Title: Protein changes in human NGN2-induced neurons between day 15 and day 21 of differentiation

Glia-free excitatory neurons derived from human iPSCs by NGN2 induction were compared at day 21 and day 15 of differentiation. Spontaneous network calcium activity first appears around day 21 in these cultures, as synapse numbers are still increasing.

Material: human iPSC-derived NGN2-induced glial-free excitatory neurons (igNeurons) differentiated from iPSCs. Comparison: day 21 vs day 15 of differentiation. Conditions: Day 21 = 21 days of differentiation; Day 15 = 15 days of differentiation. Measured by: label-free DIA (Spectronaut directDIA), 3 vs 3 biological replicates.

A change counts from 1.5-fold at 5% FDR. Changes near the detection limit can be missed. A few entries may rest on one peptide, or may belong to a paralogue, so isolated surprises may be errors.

Of 3091 proteins tested, 45 were higher and 33 lower in “Day 21” than in “Day 15”.

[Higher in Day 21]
* SYN2 Synapsin-2 [2.7×, q=0.02]
* HPCAL4 Hippocalcin-like protein 4 [2.5×, q=0.04]
* BRK1 Protein BRICK1 [2.5×, q=0.03]
* NEFH Neurofilament heavy polypeptide [2.3×, q=0.03]
* CDH7 Cadherin-7 [2.2×, q=0.03]
* TMEM167A Protein kish-A [2.2×, q=0.03]
* ATP2B4 Plasma membrane calcium-transporting ATPase 4 [2.2×, q=0.01]
* S100A10 Protein S100-A10 [2.1×, q=0.03]
* TMEM65 Transmembrane protein 65 [2.1×, q=0.03]
* LY6H Lymphocyte antigen 6H [2×, q=0.04]
* TMEM35A Novel acetylcholine receptor chaperone [2×, q=0.009]
* GSTM3 Glutathione S-transferase Mu 3 [1.9×, q=0.01]
* GNG2 Guanine nucleotide-binding protein G(I)/G(S)/G(O) subunit gamma-2 [1.8×, q=0.01]
* HPCAL1 Hippocalcin-like protein 1 [1.8×, q=0.03]
* GDAP1 Ganglioside-induced differentiation-associated protein 1 [1.8×, q=0.03]
* SNAP25 Synaptosomal-associated protein 25 [1.8×, q=0.03]
* CADM2 Cell adhesion molecule 2 [1.8×, q=0.03]
* MACROD1 ADP-ribose glycohydrolase MACROD1 [1.7×, q=0.02]
* NDUFB7 NADH dehydrogenase [ubiquinone] 1 beta subcomplex subunit 7 [1.7×, q=0.03]
* CISD1 CDGSH iron-sulfur domain-containing protein 1 [1.7×, q=0.03]
* PTPRO Receptor-type tyrosine-protein phosphatase O [1.7×, q=0.03]
* CAMK2D Calcium/calmodulin-dependent protein kinase type II subunit delta [1.7×, q=0.01]
* PPP1R14C Protein phosphatase 1 regulatory subunit 14C [1.7×, q=0.03]
* CNTNAP1 Contactin-associated protein 1 [1.7×, q=0.01]
* NCAM2 Neural cell adhesion molecule 2 [1.7×, q=0.01]
* ATP5MK ATP synthase F(0) complex subunit k, mitochondrial [1.7×, q=0.01]
* ARL6IP5 PRA1 family protein 3 [1.6×, q=0.009]
* NECTIN1 Nectin-1 [1.6×, q=0.05]
* MPC2 Mitochondrial pyruvate carrier 2 [1.6×, q=0.04]
* STX1A Syntaxin-1A [1.6×, q=0.05]
* ME1 NADP-dependent malic enzyme [1.6×, q=0.03]
* YWHAH 14-3-3 protein eta [1.6×, q=0.01]
* ATP5ME ATP synthase F(0) complex subunit e, mitochondrial [1.6×, q=0.03]
* CDKN2D Cyclin-dependent kinase 4 inhibitor D [1.6×, q=0.03]
* PRKAR1A cAMP-dependent protein kinase type I-alpha regulatory subunit [1.6×, q=0.05]
* ACAA1 3-ketoacyl-CoA thiolase, peroxisomal [1.6×, q=0.03]
* CAMK2B Calcium/calmodulin-dependent protein kinase type II subunit beta [1.6×, q=0.01]
* NRXN2 Neurexin-2 [1.6×, q=0.02]
* UQCRQ Cytochrome b-c1 complex subunit 8 [1.5×, q=0.01]
* AK4 Adenylate kinase 4, mitochondrial [1.5×, q=0.03]
* ANXA6 Annexin A6 [1.5×, q=0.02]
* ATP5MG ATP synthase F(0) complex subunit g, mitochondrial [1.5×, q=0.03]
* SPCS2 Signal peptidase complex subunit 2 [1.5×, q=0.05]
* CADM4 Cell adhesion molecule 4 [1.5×, q=0.03]
* TIMM13 Mitochondrial import inner membrane translocase subunit Tim13 [1.5×, q=0.03]

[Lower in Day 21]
* MCM7 DNA replication licensing factor MCM7 [3.7×, q=0.04]
* LIMA1 LIM domain and actin-binding protein 1 [3.4×, q=0.01]
* BMS1 Ribosome biogenesis protein BMS1 homolog [2.5×, q=0.04]
* CRABP1 Cellular retinoic acid-binding protein 1 [2.5×, q=0.02]
* SERPINH1 Serpin H1 [2.4×, q=0.009]
* FLNC Filamin-C [2.3×, q=0.01]
* MDK Midkine [2.2×, q=0.03]
* PTBP1 Polypyrimidine tract-binding protein 1 [2.1×, q=0.009]
* HMGB2 High mobility group protein B2 [2.1×, q=0.02]
* CPVL Probable serine carboxypeptidase CPVL [2.1×, q=0.03]
* ASS1 Argininosuccinate synthase [2×, q=0.02]
* FIP1L1 Pre-mRNA 3'-end-processing factor FIP1 [2×, q=0.03]
* LIN28A Protein lin-28 homolog A [1.9×, q=0.01]
* CHGA Chromogranin-A [1.8×, q=0.05]
* TRIM24 Transcription intermediary factor 1-alpha [1.8×, q=0.05]
* IGFBPL1 Insulin-like growth factor-binding protein-like 1 [1.8×, q=0.03]
* PHGDH D-3-phosphoglycerate dehydrogenase [1.8×, q=0.01]
* ARAP1 Arf-GAP with Rho-GAP domain, ANK repeat and PH domain-containing protein 1 [1.8×, q=0.03]
* PLRG1 Pleiotropic regulator 1 [1.8×, q=0.03]
* SNX18 Sorting nexin-18 [1.8×, q=0.03]
* S100A11 Protein S100-A11 [1.7×, q=0.05]
* DBR1 Lariat debranching enzyme [1.7×, q=0.03]
* PCK2 Phosphoenolpyruvate carboxykinase [GTP], mitochondrial [1.7×, q=0.01]
* CPE Carboxypeptidase E [1.6×, q=0.01]
* PRDX1 Peroxiredoxin-1 [1.6×, q=0.01]
* SF3A2 Splicing factor 3A subunit 2 [1.6×, q=0.03]
* PLCL2 Inactive phospholipase C-like protein 2 [1.6×, q=0.04]
* HMGB1 High mobility group protein B1 [1.6×, q=0.04]
* CTBP2 C-terminal-binding protein 2 [1.5×, q=0.04]
* ONECUT3 One cut domain family member 3 [1.5×, q=0.03]
* CAD Multifunctional protein CAD [1.5×, q=0.03]
* BTBD17 BTB/POZ domain-containing protein 17 [1.5×, q=0.03]
* SCG3 Secretogranin-3 [1.5×, q=0.03]

Synapsin-2, SNAP25, neurofilament heavy chain and the calcium sensors hippocalcin-like 1 and 4 increase, together with several respiratory-chain and mitochondrial carrier subunits. Falling proteins include markers of immature or dividing cells such as LIN28A, HMGB1 and HMGB2, MCM7, midkine and PTBP1, the splicing regulator whose loss promotes neuronal splicing programmes.